Rattus norvegicus Zfyve19 – Zinc finger FYVE-type containing 19

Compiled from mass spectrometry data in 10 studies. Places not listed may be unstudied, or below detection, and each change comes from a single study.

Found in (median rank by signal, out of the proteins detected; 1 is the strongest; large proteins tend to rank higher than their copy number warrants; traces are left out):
cardiomyocytes | rank 1600 of 4000 (1 study)
cultured neuronal cells | rank 2100 of 6300 (1 study)
cerebellar white matter | rank 1800 of 4900 (1 study)
cerebellum molecular layer | rank 2800 of 5100 (1 study)
spinal cord | rank 3400 of 6700 (2 studies, 2900 to 3900)
hippocampus | rank 4600 of 8000 (3 studies, 3000 to 5100)
neurointermediate lobe of pituitary | rank 4800 of 7000 (1 study)
INS-1E cells | rank 5900 of 10000 (1 study)

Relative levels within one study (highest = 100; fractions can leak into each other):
fractions of INS-1E cells: cytoplasm 100, whole 32, membranes 3

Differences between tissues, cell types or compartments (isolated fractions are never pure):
cytoplasm vs total lysate — Rattus norvegicus INS-1E cells — 2× higher (n=3)